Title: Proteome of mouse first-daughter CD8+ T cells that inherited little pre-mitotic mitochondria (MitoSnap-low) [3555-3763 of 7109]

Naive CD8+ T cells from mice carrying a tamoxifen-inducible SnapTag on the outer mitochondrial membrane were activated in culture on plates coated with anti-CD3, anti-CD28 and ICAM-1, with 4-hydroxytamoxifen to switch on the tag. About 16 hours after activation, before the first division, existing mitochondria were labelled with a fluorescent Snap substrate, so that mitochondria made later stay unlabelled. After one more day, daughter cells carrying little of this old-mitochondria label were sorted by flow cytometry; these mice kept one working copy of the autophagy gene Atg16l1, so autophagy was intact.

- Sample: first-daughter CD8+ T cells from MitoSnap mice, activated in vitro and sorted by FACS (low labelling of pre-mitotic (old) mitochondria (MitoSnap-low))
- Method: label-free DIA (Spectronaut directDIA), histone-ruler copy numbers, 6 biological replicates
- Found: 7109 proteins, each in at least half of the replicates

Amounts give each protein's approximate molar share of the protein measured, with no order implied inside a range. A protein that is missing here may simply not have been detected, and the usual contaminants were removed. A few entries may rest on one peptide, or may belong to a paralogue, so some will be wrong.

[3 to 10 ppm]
- Abcb1a
- Abcd3
- Abraxas2
- Acbd6
- Aebp2
- Afg3l1
- Akap10
- Akr7a2
- Amh
- Anapc1
- Apaf1
- Arhgap15
- Arih2
- Atg12
- Atp1b1
- Atp2a1
- Atp6ap2
- Atxn3
- B4galt1
- Birc6
- Borcs5
- Cbll1
- Ccdc134
- Cd226
- Cd53
- Cd74
- Cdc27
- Cip2a
- Clcc1
- Cmtm7
- Coa6
- Cog2
- Cog7
- Crk
- Ctdspl2
- Ctla4
- Ctsw
- Cuta
- Dap
- Dguok
- Dhcr7
- Dis3l2
- Dnajb4
- Dnajc21
- Dnttip1
- Dpcd
- Dph2
- Dpp4
- Dtd2
- Dus2
- Dync1li2
- Egln1
- Eif4ebp1
- Ell
- Eml3
- Ergic3
- Ets1
- Exoc5
- Exog
- Eya3
- Fam32a
- Fbrs
- Fdx2
- Fkbp15
- Flad1
- Fxn
- Gabpb2
- Gba1
- Gck
- Ggps1
- Gmnn
- Golga5
- Golga7
- Gosr1
- Gtf2a1
- Gtf2h1
- Haus5
- Hdac7
- Helz2
- Hsdl1
- Hus1
- Icam2
- Ifi30
- Il2rb
- Ints1
- Ints5
- Isoc2a
- Ivns1abp
- Jak1
- Klrd1
- Ksr1
- Lemd2
- Lemd3
- Lime1
- Lmf2
- Lrrc57
- Lrrc8c
- Ltn1
- Mafg
- Man1a1
- Map2k7
- Mapk9
- Marchf5
- Mbp
- Mdc1
- Mlh1
- Mrgbp
- Mrps12
- Mrps33
- Myo10
- Myo9b
- Mzt2
- Naa38
- Ndc80
- Nfkbia
- Nfya
- Nr2c2ap
- Nrf1
- Nsl1
- Nsmce2
- Pbrm1
- Pdcd1
- Pdhx
- Pex16
- Pex3
- Pinx1
- Plgrkt
- Pogz
- Polr3e
- Ppt1
- Prdm6
- Prkd2
- Prpf18
- Ptges2
- Q8K039 Uncharacterized protein KIAA1143 homolog
- Q8VCE4 Uncharacterized protein C9orf40 homolog
- Rab19
- Rabep1
- Rad51ap1
- Ranbp10
- Rbbp6
- Reps1
- Riok3
- Rmdn1
- Rnf7
- Rpp40
- Rprd2
- Saal1
- Sap30
- Scaf4
- Scnm1
- Scyl1
- Sdhaf2
- Senp1
- Setd7
- Sfn
- Sgf29
- Sipa1
- Sit1
- Slbp
- Slc30a5
- Slc30a7
- Slc44a2
- Snip1
- Spag9
- Spc24
- Spc25
- Spg21
- Srbd1
- Srfbp1
- Steep1
- Stmn2
- Strip1
- Stx4
- Sumf2
- Synrg
- Taf6l
- Taf9
- Tamm41
- Tapt1
- Telo2
- Terf2
- Timm29
- Timm8b
- Tkfc
- Tktl2
- Tmem230
- Tom1
- Tox4
- Tpp1
- Traf2
- Trip10
- Trpv2
- Trrap
- Tsen34
- Tspo
- Ttc38
- Ttc5
- Ttpal
- Uck1
- Ugdh
- Uhrf2
- Usp25
- Vnn3
- Vps35l
- Wiz
- Xpnpep3
- Xpo6
- Ypel5